**Lats2 – Serine/threonine-protein kinase LATS2 in Mus musculus**

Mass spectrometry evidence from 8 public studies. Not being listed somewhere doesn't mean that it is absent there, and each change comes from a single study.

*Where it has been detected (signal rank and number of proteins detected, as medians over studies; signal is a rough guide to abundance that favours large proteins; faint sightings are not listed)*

saliva — no. 520 of 2700 (1 study)
glomeruli — no. 3500 of 9700 (1 study)
spinal cord neural stem cells — no. 3500 of 5400 (1 study)
kidney glomerulus — no. 4700 of 8800 (1 study)

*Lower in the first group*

IL-4 and IL-33 vs untreated, in cultured primary mouse mast cells: 1.7-fold (n=4)

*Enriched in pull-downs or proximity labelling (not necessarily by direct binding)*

PSD95 intrabody-TurboID vs control TurboID, wild-type mice, 1 month, in biotinylated proteins captured from hippocampal CA1 pyramidal neurons of mice: 3.6-fold (n=4)
PSD95 intrabody-TurboID vs control TurboID, AppNL-G-F mice, 1 month, in biotinylated proteins captured from hippocampal CA1 pyramidal neurons of mice: 3.1-fold (n=4)
PSD95 intrabody-TurboID vs control TurboID, wild-type mice, 6 months, in biotinylated proteins captured from hippocampal CA1 pyramidal neurons of mice: 3.5-fold (n=4)
PSD95 intrabody-TurboID vs control TurboID, AppNL-G-F mice, 6 months, in biotinylated proteins captured from hippocampal CA1 pyramidal neurons of mice: 4.2-fold (n=4); this study has 2 more such comparisons

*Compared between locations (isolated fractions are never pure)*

GFP-positive interneurons vs GFP-negative cells, both sham, in Mus musculus: 2.5-fold higher (n=6)

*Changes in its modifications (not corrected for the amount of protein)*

Y558 phosphotyrosine (Q7TSJ6): Fgfr2 lacking exon 18 vs full-length Fgfr2, in mouse NMuMG mammary epithelial cells stably expressing the indicated construct: 2.3-fold lower (n=3)